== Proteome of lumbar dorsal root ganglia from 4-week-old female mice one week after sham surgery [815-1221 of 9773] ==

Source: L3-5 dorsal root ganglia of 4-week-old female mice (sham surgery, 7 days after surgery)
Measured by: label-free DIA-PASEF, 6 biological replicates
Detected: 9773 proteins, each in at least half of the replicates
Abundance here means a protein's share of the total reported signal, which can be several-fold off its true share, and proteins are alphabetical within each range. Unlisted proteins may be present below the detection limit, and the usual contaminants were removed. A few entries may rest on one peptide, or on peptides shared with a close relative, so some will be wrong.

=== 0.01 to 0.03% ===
ATP-binding cassette sub-family E member 1 (Abce1) [P61222]
Medium-chain specific acyl-CoA dehydrogenase, mitochondrial (Acadm) [P45952]
Acetyl-CoA acetyltransferase, cytosolic (Acat2) [Q8CAY6]
Acyl-CoA-binding domain-containing protein 5 (Acbd5) [Q5XG73]
Low molecular weight phosphotyrosine protein phosphatase (Acp1) [Q9D358]
Long-chain-fatty-acid--CoA ligase ACSBG1 (Acsbg1) [Q99PU5]
Acylphosphatase-2 (Acyp2) [P56375]
Disintegrin and metalloproteinase domain-containing protein 10 (Adam10) [O35598]
Gamma-adducin (Add3) [Q9QYB5]
Aminoacyl tRNA synthase complex-interacting multifunctional protein 2 (Aimp2) [Q8R010]
Adenylate kinase isoenzyme 1 (Ak1) [Q9R0Y5]
GTP:AMP phosphotransferase AK3, mitochondrial (Ak3) [Q9WTP7]
A-kinase anchor protein 12 (Akap12) [Q9WTQ5]
Aldo-keto reductase family 1 member A1 (Akr1a1) [Q9JII6]
Aldehyde dehydrogenase 1A1 (Aldh1a1/Aldh1a2/Aldh1a3/…) [P24549]
Aldehyde dehydrogenase family 3 member A2 (Aldh3a2) [P47740]
Methylmalonate-semialdehyde/malonate-semialdehyde dehydrogenase [acylating], mitochondrial (Aldh6a1) [Q9EQ20]
4-trimethylaminobutyraldehyde dehydrogenase (Aldh9a1) [Q9JLJ2]
THO complex subunit 4 (Alyref/Alyref2) [O08583]
Amphiphysin (Amph) [Q7TQF7]
Annexin A3 (Anxa3) [O35639]
Annexin A4 (Anxa4) [P97429]
AP-2 complex subunit alpha-2 (Ap2a2) [P17427]
Apoptosis inhibitor 5 (Api5) [O35841]
MICOS complex subunit Mic26 (Apoo) [Q9DCZ4]
Aquaporin-1 (Aqp1) [Q02013]
ADP-ribosylation factor-like protein 1 (Arl1) [P61211]
PRA1 family protein 3 (Arl6ip5) [Q8R5J9]
ADP-ribosylation factor-like protein 8B (Arl8b) [Q9CQW2]
Actin-related protein 2/3 complex subunit 3 (Arpc3) [Q9JM76]
Splicing regulator ARVCF (Arvcf) [P98203]
Argininosuccinate synthase (Ass1) [P16460]
Atlastin-1 (Atl1) [Q8BH66]
Atlastin-3 (Atl3) [Q91YH5]
Copper transport protein ATOX1 (Atox1) [O08997]
ATP synthase peripheral stalk subunit F6, mitochondrial (Atp5pf) [P97450]
V-type proton ATPase subunit G 1 (Atp6v1g1) [Q9CR51]
Phospholipid-transporting ATPase IA (Atp8a1) [P70704]
Ataxin-10 (Atxn10) [P28658]
Beta-2-microglobulin (B2m) [P01887]
BAG family molecular chaperone regulator 3 (Bag3) [Q9JLV1]
BBSome complex member BBS4 (Bbs4) [Q8C1Z7]
Branched-chain-amino-acid aminotransferase, mitochondrial (Bcat2) [O35855]
D-beta-hydroxybutyrate dehydrogenase, mitochondrial (Bdh1) [Q80XN0]
UPF0696 protein C11orf68 homolog (Bles03) [Q8VD62]
Flavin reductase (NADPH) (Blvrb) [Q923D2]
3'(2'),5'-bisphosphate nucleotidase 1 (Bpnt1) [Q9Z0S1]
Transcription factor BTF3 (Btf3) [Q64152]
Complement C3 (C3) [P01027]
Carbonic anhydrase 3 (Ca3) [P16015]
Calcium-binding protein 39 (Cab39) [Q06138]
Cell adhesion molecule 3 (Cadm3) [Q99N28]
Calcium-dependent secretion activator 1 (Cadps) [Q80TJ1]
Calpain-1 catalytic subunit (Capn1) [O35350]
Caveolae-associated protein 3 (Cavin3) [Q91VJ2]
Carbonyl reductase [NADPH] 1 (Cbr1) [P48758]
Chromobox protein homolog 3 (Cbx3) [P23198]
Coiled-coil and C2 domain-containing protein 1B (Cc2d1b) [Q8BRN9]
PAT complex subunit CCDC47 (Ccdc47) [Q9D024]
CD151 antigen (Cd151) [O35566]
CD81 antigen (Cd81) [P35762]
Hsp90 co-chaperone Cdc37 (Cdc37) [Q61081]
Centrosomal protein of 170 kDa (Cep170) [Q6A065]
Liver carboxylesterase 1 (Ces1/Ces1c/Ces1d) [Q8VCC2]
Carboxylesterase 1C (Ces1c) [P23953]
CGG triplet repeat-binding protein 1 (Cggbp1) [Q8BHG9]
Charged multivesicular body protein 4b (Chmp4b) [Q9D8B3]
CLIP-associating protein 1 (Clasp1/Clasp2) [Q80TV8]
Claudin-19 (Cldn19) [Q9ET38]
Chloride intracellular channel protein 4 (Clic4) [Q9QYB1]
Clathrin light chain A (Clta) [O08585]
Chymase (Cma1) [P21844]
N-acylneuraminate cytidylyltransferase (Cmas) [Q99KK2]
Cytosolic non-specific dipeptidase (Cndp2) [Q9D1A2]
Protein canopy homolog 2 (Cnpy2) [Q9QXT0]
Ciliary neurotrophic factor receptor subunit alpha (Cntfr) [O88507]
Cordon-bleu protein-like 1 (Cobll1) [Q3UMF0]
Collagen alpha-1(XVIII) chain (Col18a1) [P39061]
Collagen alpha-2(V) chain (Col5a2) [Q3U962]
Coatomer subunit alpha (Copa) [Q8CIE6]
Coatomer subunit beta (Copb1) [Q9JIF7]
Coatomer subunit epsilon (Cope) [O89079]
COP9 signalosome complex subunit 4 (Cops4) [O88544]
Coatomer subunit zeta-1 (Copz1) [P61924]
Cytochrome c oxidase subunit 7A2, mitochondrial (Cox7a2) [P48771]
Ceruloplasmin (Cp) [Q61147]
Mast cell carboxypeptidase A (Cpa3) [P15089]
Copine-3 (Cpne3) [Q8BT60]
Carnitine O-palmitoyltransferase 1, liver isoform (Cpt1a) [P97742]
Protein disulfide isomerase Creld1 (Creld1) [Q91XD7]
Casein kinase II subunit alpha (Csnk2a1) [Q60737]
Di-N-acetylchitobiase (Ctbs) [Q8R242]
Catenin alpha-1 (Ctnna1/Ctnna2) [P26231]
NADH-cytochrome b5 reductase 1 (Cyb5r1) [Q9DB73]
Cytoplasmic FMR1-interacting protein 2 (Cyfip2) [Q5SQX6]
DAZ-associated protein 1 (Dazap1) [Q9JII5]
Serine/threonine-protein kinase DCLK1 (Dclk1) [Q9JLM8]
Dendritic cell-specific transmembrane protein (Dcstamp) [Q7TNJ0]
Dynactin subunit 1 (Dctn1) [O08788]
Dynactin subunit 5 (Dctn5) [Q9QZB9]
DNA damage-binding protein 1 (Ddb1) [Q3U1J4]
ATP-dependent RNA helicase DDX1 (Ddx1) [Q91VR5]
Probable ATP-dependent RNA helicase DDX46 (Ddx46) [Q569Z5]
Probable ATP-dependent RNA helicase DDX6 (Ddx6) [P54823]
7-dehydrocholesterol reductase (Dhcr7) [O88455]
Dystrophin (Dmd/Drp2) [P11531]
DnaJ homolog subfamily A member 2 (Dnaja2) [Q9QYJ0]
DnaJ homolog subfamily B member 11 (Dnajb11) [Q99KV1]
Dynamin-3 (Dnm3) [Q8BZ98]
Aspartyl aminopeptidase (Dnpep) [Q9Z2W0]
Dedicator of cytokinesis protein 11 (Dock11) [A2AF47]
Dermatopontin (Dpt) [Q9QZZ6]
Dual specificity protein phosphatase 3 (Dusp3) [Q9D7X3]
Dynein light chain roadblock-type 1 (Dynlrb1) [P62627]
Enoyl-CoA delta isomerase 1, mitochondrial (Eci1) [P42125]
Enoyl-CoA delta isomerase 2 (Eci2) [Q9WUR2]
EEF1A lysine methyltransferase 1 (Eef1akmt1) [Q9CY45]
Eukaryotic translation elongation factor 1 epsilon-1 (Eef1e1) [Q9D1M4]
Selenocysteine-specific elongation factor (Eefsec) [Q9JHW4]
Endonuclease/exonuclease/phosphatase family domain-containing protein 1 (Eepd1) [Q3TGW2]
EF-hand domain-containing protein D1 (Efhd1/Efhd2) [Q9D4J1]
Eukaryotic translation initiation factor 2 subunit 2 (Eif2s2) [Q99L45]
Eukaryotic translation initiation factor 2 subunit 3, X-linked (Eif2s3x/Eif2s3y) [Q9Z0N1]
Eukaryotic translation initiation factor 3 subunit B (Eif3b) [Q8JZQ9]
Eukaryotic translation initiation factor 3 subunit D (Eif3d) [O70194]
Eukaryotic translation initiation factor 3 subunit G (Eif3g) [Q9Z1D1]
Eukaryotic translation initiation factor 3 subunit H (Eif3h) [Q91WK2]
Eukaryotic translation initiation factor 3 subunit I (Eif3i) [Q9QZD9]
Eukaryotic translation initiation factor 3 subunit J-A (Eif3j1) [Q3UGC7]
Eukaryotic translation initiation factor 3 subunit K (Eif3k) [Q9DBZ5]
Eukaryotic translation initiation factor 4 gamma 1 (Eif4g1) [Q6NZJ6]
Eukaryotic translation initiation factor 4H (Eif4h) [Q9WUK2]
ER membrane protein complex subunit 2 (Emc2) [Q9CRD2]
ER membrane protein complex subunit 3 (Emc3) [Q99KI3]
Beta-enolase (Eno3) [P21550]
Epoxide hydrolase 1 (Ephx1) [Q9D379]
Epiplakin (Eppk1/Plec) [Q8R0W0]
Erlin-1 (Erlin1/Erlin2) [Q91X78]
Erlin-2 (Erlin2) [Q8BFZ9]
Endoplasmic reticulum metallopeptidase 1 (Ermp1) [Q3UVK0]
Endoplasmic reticulum resident protein 44 (Erp44) [Q9D1Q6]
Electron transfer flavoprotein-ubiquinone oxidoreductase, mitochondrial (Etfdh) [Q921G7]
Fatty acid-binding protein, adipocyte (Fabp4/Pmp2) [P04117]
Phenylalanine--tRNA ligase alpha subunit (Farsa) [Q8C0C7]
Ubiquitin-like FUBI-ribosomal protein eS30 fusion protein (Fau) [P62862]
Fibrillin-2 (Fbn2) [Q61555]
Ferrochelatase, mitochondrial (Fech) [P22315]
Fermitin family homolog 2 (Fermt2) [Q8CIB5]
Fibrinogen alpha chain (Fga) [E9PV24]
Fibrinogen beta chain (Fgb) [Q8K0E8]
Fibroblast growth factor 1 (Fgf1) [P61148]
Fibrinogen gamma chain (Fgg) [Q8VCM7]
Four and a half LIM domains protein 1 (Fhl1) [P97447]
Peptidyl-prolyl cis-trans isomerase FKBP8 (Fkbp8) [O35465]
Filamin-C (Flnc) [Q8VHX6]
Flotillin-1 (Flot1) [O08917]
Fascin (Fscn1) [Q61553]
Ras GTPase-activating protein-binding protein 1 (G3bp1) [P97855]
Glucose-6-phosphate 1-dehydrogenase X (G6pdx) [Q00612]
Lysosomal alpha-glucosidase (Gaa) [P70699]
Glycine amidinotransferase, mitochondrial (Gatm) [Q9D964]
Ganglioside-induced differentiation-associated protein 1 (Gdap1) [O88741]
Elongation factor G, mitochondrial (Gfm1) [Q8K0D5]
Growth hormone-inducible transmembrane protein (Ghitm) [Q91VC9]
Glutaredoxin-3 (Glrx3) [Q9CQM9]
Glia maturation factor beta (Gmfb) [Q9CQI3]
Guanine nucleotide-binding protein subunit alpha-11 (Gna11/Gna14/Gnaq) [P21278]
Guanine nucleotide-binding protein G(i) subunit alpha-3 (Gnai3) [Q9DC51]
Gnas
Neuronal membrane glycoprotein M6-b (Gpm6b) [P35803]
Glutathione peroxidase 1 (Gpx1) [P11352]
Growth factor receptor-bound protein 2 (Grb2) [Q60631]
Glutathione S-transferase Mu 5 (Gstm5) [P48774]
Glutathione S-transferase omega-1 (Gsto1) [O09131]
Hydroxyacylglutathione hydrolase, mitochondrial (Hagh) [Q99KB8]
Histidine--tRNA ligase, cytoplasmic (Hars1/Hars2) [Q61035]
Histone deacetylase 1 (Hdac1/Hdac2) [O09106]
Hepatoma-derived growth factor (Hdgf) [P51859]
3-hydroxyisobutyrate dehydrogenase, mitochondrial (Hibadh) [Q99L13]
Hexokinase HKDC1 (Hkdc1) [Q91W97]
Signal peptide peptidase (Hm13) [Q9D8V0]
Heme oxygenase 2 (Hmox2) [O70252]
Heterogeneous nuclear ribonucleoprotein A0 (Hnrnpa0) [Q9CX86]
Heterogeneous nuclear ribonucleoprotein D-like (Hnrnpdl) [Q9Z130]
Heterochromatin protein 1-binding protein 3 (Hp1bp3) [Q3TEA8]
Hippocalcin-like protein 1 (Hpcal1) [P62748]
Hypoxanthine-guanine phosphoribosyltransferase (Hprt1) [P00493]
Hemopexin (Hpx) [Q91X72]
Heat shock protein 105 kDa (Hsph1) [Q61699]
Isoleucine--tRNA ligase, mitochondrial (Iars2) [Q8BIJ6]
Isocitrate dehydrogenase [NAD] subunit gamma 1, mitochondrial (Idh3g) [P70404]
Isopentenyl-diphosphate Delta-isomerase 1 (Idi1) [P58044]
Interleukin enhancer-binding factor 2 (Ilf2) [Q9CXY6]
Interleukin enhancer-binding factor 3 (Ilf3) [Q9Z1X4]
Inositol monophosphatase 1 (Impa1) [O55023]
Inositol polyphosphate 1-phosphatase (Inpp1) [P49442]
Importin-5 (Ipo5) [Q8BKC5]
Immunoglobulin superfamily containing leucine-rich repeat protein (Islr) [Q6GU68]
Integrin beta-6 (Itgb6) [Q9Z0T9]
Junctional adhesion molecule C (Jam3) [Q9D8B7]
3-ketodihydrosphingosine reductase (Kdsr) [Q6GV12]
Far upstream element-binding protein 2 (Khsrp) [Q3U0V1]
Dyslexia-associated protein KIAA0319 homolog (Kiaa0319) [Q5SZV5]
Kinesin light chain 1 (Klc1) [O88447]
Kinesin light chain 2 (Klc2) [O88448]
Kinectin (Ktn1) [Q61595]
Laminin subunit alpha-5 (Lama5) [Q61001]
Lysosome-associated membrane glycoprotein 2 (Lamp2) [P17047]
Glutathione S-transferase LANCL1 (Lancl1) [O89112]
LIM and SH3 domain protein 1 (Lasp1) [Q61792]
Leucine-rich repeat LGI family member 3 (Lgi3) [Q8K406]
Lipoyl synthase, mitochondrial (Lias) [Q99M04]
Protein lin-7 homolog C (Lin7c) [O88952]
Vesicular integral-membrane protein VIP36 (Lman2) [Q9DBH5]
Lamin-B2 (Lmnb2) [P21619]
Leucyl-cystinyl aminopeptidase (Lnpep) [Q8C129]
Lysophosphatidic acid receptor 1 (Lpar1) [P61793]
Alpha-2-macroglobulin receptor-associated protein (Lrpap1) [P55302]
Leukotriene A-4 hydrolase (Lta4h) [P24527]
Cation-dependent mannose-6-phosphate receptor (M6pr) [P24668]
Protein mago nashi homolog (Magoh) [P61327]
Dolichyl-diphosphooligosaccharide--protein glycosyltransferase subunit MAGT1 (Magt1) [Q9CQY5]
Dual specificity mitogen-activated protein kinase kinase 1 (Map2k1/Map2k2) [P31938]
Dual specificity mitogen-activated protein kinase kinase 4 (Map2k4) [P47809]
Mitogen-activated protein kinase kinase kinase 19 (Map3k19) [E9Q3S4]
Mitogen-activated protein kinase 15 (Mapk15) [Q80Y86]
Microtubule-associated protein RP/EB family member 1 (Mapre1) [Q61166]
Microtubule-associated protein RP/EB family member 2 (Mapre2) [Q8R001]
Glutathione S-transferase 3, mitochondrial (Mgst3) [Q9CPU4]
MORC family CW-type zinc finger protein 4 (Morc4) [Q8BMD7]
Mitochondrial pyruvate carrier 1 (Mpc1) [P63030]
Methylsterol monooxygenase 1 (Msmo1) [Q9CRA4]
Mitochondrial amidoxime reducing component 2 (Mtarc2) [Q922Q1]
Mitochondrial carrier homolog 1 (Mtch1) [Q791T5]
Mitochondrial carrier homolog 2 (Mtch2) [Q791V5]
Protein LYRIC (Mtdh) [Q80WJ7]
Phosphatidylinositol-3-phosphate phosphatase MTMR1 (Mtmr1) [Q9Z2C4]
NADH-ubiquinone oxidoreductase chain 4 (Mtnd4) [P03911]
Myotrophin (Mtpn) [P62774]
Major vault protein (Mvp) [Q9EQK5]
Unconventional myosin-Ib (Myo1b) [P46735]
Unconventional myosin-Ic (Myo1c) [Q9WTI7]
N-alpha-acetyltransferase 15, NatA auxiliary subunit (Naa15) [Q80UM3]
NEDD8-activating enzyme E1 regulatory subunit (Nae1) [Q8VBW6]
Nucleosome assembly protein 1-like 4 (Nap1l4) [Q78ZA7]
Beta-soluble NSF attachment protein (Napb) [P28663]
Gamma-soluble NSF attachment protein (Napg) [Q9CWZ7]
Neuron navigator 1 (Nav1) [Q8CH77]
Neurochondrin (Ncdn) [Q9Z0E0]
BOS complex subunit NCLN (Ncln) [Q8VCM8]
Protein NDRG2 (Ndrg2) [Q9QYG0]
NADH dehydrogenase [ubiquinone] 1 alpha subcomplex subunit 11 (Ndufa11) [Q9D8B4]
NADH dehydrogenase [ubiquinone] 1 alpha subcomplex subunit 2 (Ndufa2) [Q9CQ75]
NADH dehydrogenase [ubiquinone] 1 alpha subcomplex subunit 5 (Ndufa5) [Q9CPP6]
NADH dehydrogenase [ubiquinone] 1 beta subcomplex subunit 5, mitochondrial (Ndufb5) [Q9CQH3]
NADH dehydrogenase [ubiquinone] 1 beta subcomplex subunit 8, mitochondrial (Ndufb8) [Q9D6J5]
NADH dehydrogenase [ubiquinone] 1 subunit C2 (Ndufc2) [Q9CQ54]
NADH dehydrogenase [ubiquinone] iron-sulfur protein 3, mitochondrial (Ndufs3) [Q9DCT2]
NADH dehydrogenase [ubiquinone] iron-sulfur protein 4, mitochondrial (Ndufs4) [Q9CXZ1]
BOS complex subunit NOMO1 (Nomo1) [Q6GQT9]
Nuclear protein localization protein 4 homolog (Nploc4) [P60670]
Neuroplastin (Nptn) [P97300]
Sterol-4-alpha-carboxylate 3-dehydrogenase, decarboxylating (Nsdhl) [Q9R1J0]
Nuclear migration protein nudC (Nudc) [O35685]
FMR1-interacting protein NUFIP2 (Nufip2) [Q5F2E7]
Nuclear pore complex protein Nup155 (Nup155) [Q99P88]
Nuclear pore complex protein Nup98-Nup96 (Nup98) [Q6PFD9]
Nuclear transport factor 2 (Nutf2) [P61971]
Obg-like ATPase 1 (Ola1) [Q9CZ30]
Dynamin-like GTPase OPA1, mitochondrial (Opa1) [P58281]
Oxysterol-binding protein-related protein 3 (Osbpl3) [Q9DBS9]
Oligosaccharyltransferase complex subunit OSTC (Ostc) [Q78XF5]
Osteoclast-stimulating factor 1 (Ostf1) [Q62422]
Ubiquitin thioesterase OTUB1 (Otub1) [Q7TQI3]
Protein kinase C and casein kinase substrate in neurons protein 1 (Pacsin1) [Q61644]
Protein PALS2 (Pals2) [Q9JLB0]
Alpha-parvin (Parva) [Q9EPC1]
Pyruvate carboxylase, mitochondrial (Pc) [Q05920]
Prenylcysteine oxidase 1 (Pcyox1) [Q9CQF9]
Prenylcysteine oxidase 1-like (Pcyox1l) [Q8C7K6]
Astrocytic phosphoprotein PEA-15 (Pea15) [Q62048]
14 kDa phosphohistidine phosphatase (Phpt1) [Q9DAK9]
Phosphatidylinositol-binding clathrin assembly protein (Picalm) [Q7M6Y3]
Phosphatidylinositol 5-phosphate 4-kinase type-2 alpha (Pip4k2a) [O70172]
Phosphatidylinositol transfer protein alpha isoform (Pitpna) [P53810]
1-phosphatidylinositol 4,5-bisphosphate phosphodiesterase beta-3 (Plcb3) [P51432]
Plastin-3 (Pls3) [Q99K51]
Protein O-glucosyltransferase 1 (Poglut1) [Q8BYB9]
Serine/threonine-protein phosphatase PP1-beta catalytic subunit (Ppp1cb) [P62141]
Serine/threonine-protein phosphatase 2A catalytic subunit alpha isoform (Ppp2ca/Ppp2cb) [P63330]
Protein phosphatase 3 catalytic subunit alpha (Ppp3ca/Ppp3cb/Ppp3cc) [P63328]
PRA1 family protein 2 (Praf2) [Q9JIG8]
Peroxiredoxin-4 (Prdx4) [O08807]
Guanine nucleotide-exchange factor SEC12 (Preb) [Q9WUQ2]
Prolyl endopeptidase-like (Prepl) [Q8C167]
cAMP-dependent protein kinase catalytic subunit alpha (Prkaca/Prkacb) [P05132]
Protein kinase C beta type (Prkcb) [P68404]
Interferon-inducible double-stranded RNA-dependent protein kinase activator A (Prkra) [Q9WTX2]
Pre-mRNA-processing factor 19 (Prpf19) [Q99KP6]
Phosphoribosyl pyrophosphate synthase-associated protein 1 (Prpsap1/Prpsap2) [Q9D0M1]
Phosphoserine aminotransferase (Psat1) [Q99K85]
PC4 and SFRS1-interacting protein (Psip1) [Q99JF8]
Proteasome subunit alpha type-2 (Psma2) [P49722]
Proteasome subunit alpha type-3 (Psma3) [O70435]
Proteasome subunit beta type-2 (Psmb2) [Q9R1P3]
Proteasome subunit beta type-3 (Psmb3) [Q9R1P1]
Proteasome subunit beta type-7 (Psmb7) [P70195]
26S proteasome regulatory subunit 6B (Psmc4) [P54775]
26S proteasome regulatory subunit 8 (Psmc5) [P62196]
26S proteasome regulatory subunit 10B (Psmc6) [P62334]
26S proteasome non-ATPase regulatory subunit 1 (Psmd1) [Q3TXS7]
26S proteasome non-ATPase regulatory subunit 12 (Psmd12) [Q9D8W5]
26S proteasome non-ATPase regulatory subunit 13 (Psmd13) [Q9WVJ2]
26S proteasome non-ATPase regulatory subunit 2 (Psmd2) [Q8VDM4]
26S proteasome non-ATPase regulatory subunit 6 (Psmd6) [Q99JI4]
Polypyrimidine tract-binding protein 2 (Ptbp2) [Q91Z31]
Ras-related protein Rab-18 (Rab18) [P35293]
Ras-related protein Rab-3A (Rab3a) [P63011]
Ras-related protein Rab-5A (Rab5a) [Q9CQD1]
Ras-related protein Rab-6A (Rab6a) [P35279]
Ran GTPase-activating protein 1 (Rangap1) [P46061]
RNA binding protein fox-1 homolog 1 (Rbfox1/Rbfox2/Rbfox3) [Q9JJ43]
RNA-binding protein 3 (Rbm3) [O89086]
RNA-binding motif, single-stranded-interacting protein 1 (Rbms1/Rbms3) [Q91W59]
RNA-binding motif protein, X chromosome (Rbmx/Rbmxl1) [Q9WV02]
Radixin (Rdx) [P26043]
Regulator of G-protein signaling 3 (Rgs3) [Q9DC04]
Ribonuclease inhibitor (Rnh1) [Q91VI7]
Large ribosomal subunit protein eL32 (Rpl32) [P62911]
Ras suppressor protein 1 (Rsu1) [Q01730]
Protein S100-A4 (S100a4) [P07091]
Phosphatidylinositol-3-phosphatase SAC1 (Sacm1l) [Q9EP69]
Saccharopine dehydrogenase-like oxidoreductase (Sccpdh) [Q8R127]
Sterol carrier protein 2 (Scp2) [P32020]
Signal peptidase complex catalytic subunit SEC11A (Sec11a) [Q9R0P6]
Protein transport protein Sec61 subunit gamma (Sec61g) [P60060]
Septin-5 (Septin5) [Q9Z2Q6]
Septin-8 (Septin8) [Q8CHH9]
Serine protease inhibitor A3K (Serpina3k) [P07759]
Leukocyte elastase inhibitor A (Serpinb1a) [Q9D154]
Antithrombin-III (Serpinc1) [P32261]
Delta-sarcoglycan (Sgcd) [P82347]
Adapter Sh3bgrl (Sh3bgrl) [Q9JJU8]
Endophilin-A2 (Sh3gl1/Sh3gl2) [Q62419]
Solute carrier family 12 member 2 (Slc12a2) [P55012]
Mitochondrial glutamate carrier 1 (Slc25a22) [Q9D6M3]
Choline transporter-like protein 1 (Slc44a1) [Q6X893]
Electrogenic sodium bicarbonate cotransporter 1 (Slc4a4) [O88343]
U1 small nuclear ribonucleoprotein 70 kDa (Snrnp70) [Q62376]
Small nuclear ribonucleoprotein Sm D3 (Snrpd3) [P62320]
Small nuclear ribonucleoprotein G (Snrpg) [P62309]
Sorting nexin-1 (Snx1/Snx2) [Q9WV80]
SPARC (Sparc) [P07214]
Signal peptidase complex subunit 2 (Spcs2) [Q9CYN2]
Signal recognition particle receptor subunit beta (Srprb) [P47758]
Serine/arginine-rich splicing factor 4 (Srsf4/Srsf6) [Q8VE97]
Serine/arginine-rich splicing factor 6 (Srsf6) [Q3TWW8]
Lactosylceramide alpha-2,3-sialyltransferase (St3gal5) [O88829]
Signal transducer and activator of transcription 3 (Stat3) [P42227]
STE20/SPS1-related proline-alanine-rich protein kinase (Stk39) [Q9Z1W9]
Serine-threonine kinase receptor-associated protein (Strap) [Q9Z1Z2]
Syntaxin-7 (Stx7) [O70439]
Protein SGT1 homolog (Sugt1) [Q9CX34]
Sushi domain-containing protein 2 (Susd2) [Q9DBX3]
Synaptogyrin-3 (Syngr3) [Q8R191]
Synemin (Synm) [Q70IV5]
Transgelin-3 (Tagln3) [Q9R1Q8]
Threonine--tRNA ligase 1, cytoplasmic (Tars1) [Q9D0R2]
Tax1-binding protein 3 (Tax1bp3) [Q9DBG9]
Threonine synthase-like 1 (Thnsl1) [Q8BH55]
Thimet oligopeptidase (Thop1) [Q8C1A5]
Transmembrane 9 superfamily member 2 (Tm9sf2) [P58021]
Transmembrane 9 superfamily member 3 (Tm9sf3) [Q9ET30]
Tmpo
Thymosin beta-4 (Tmsb4x) [P20065]
Thioredoxin-related transmembrane protein 4 (Tmx4) [Q8C0L0]
Toll-interacting protein (Tollip) [Q9QZ06]
Mitochondrial import receptor subunit TOM70 (Tomm70) [Q9CZW5]
Tropomyosin alpha-4 chain (Tpm4) [Q6IRU2]
Tripartite motif-containing protein 2 (Trim2) [Q9ESN6]
Transcription intermediary factor 1-beta (Trim28) [Q62318]
Tumor susceptibility gene 101 protein (Tsg101) [Q61187]
Translin (Tsn) [Q62348]
Tetratricopeptide repeat protein 38 (Ttc38) [A3KMP2]
Tetratricopeptide repeat protein 7B (Ttc7b) [E9Q6P5]
Thioredoxin domain-containing protein 5 (Txndc5) [Q91W90]
Thioredoxin-like protein 1 (Txnl1) [Q8CDN6]
Thioredoxin reductase 1, cytoplasmic (Txnrd1) [Q9JMH6]
Splicing factor U2AF 35 kDa subunit (U2af1) [Q9D883]
Ubiquitin-conjugating enzyme E2 D1 (Ube2d1/Ube2d2/Ube2d3) [P61080]
Ubiquitin-conjugating enzyme E2 D2 (Ube2d2/Ube2d2b/Ube2d3) [P62838]
E3 ubiquitin-protein ligase UBR3 (Ubr3) [Q5U430]
UBX domain-containing protein 2B (Ubxn2b) [Q0KL01]
UDP-glucose:glycoprotein glucosyltransferase 1 (Uggt1) [Q6P5E4]
UTP--glucose-1-phosphate uridylyltransferase (Ugp2) [Q91ZJ5]
Cytochrome b-c1 complex subunit 7 (Uqcrb) [Q9D855]
Ubiquitin carboxyl-terminal hydrolase 14 (Usp14) [Q9JMA1]
Vesicle-associated membrane protein 4 (Vamp4) [O70480]
Valine--tRNA ligase, mitochondrial (Vars2) [Q3U2A8]
Vacuolar protein sorting-associated protein 29 (Vps29) [Q9QZ88]
Vacuolar protein sorting-associated protein 35 (Vps35) [Q9EQH3]
Vacuolar protein sorting-associated protein 45 (Vps45) [P97390]
Vacuolar protein sorting-associated protein 51 homolog (Vps51) [Q3UVL4]
Visinin-like protein 1 (Vsnl1) [P62761]
von Willebrand factor A domain-containing protein 1 (Vwa1) [Q8R2Z5]
WW domain-binding protein 2 (Wbp2) [P97765]
ATPase WRNIP1 (Wrnip1) [Q91XU0]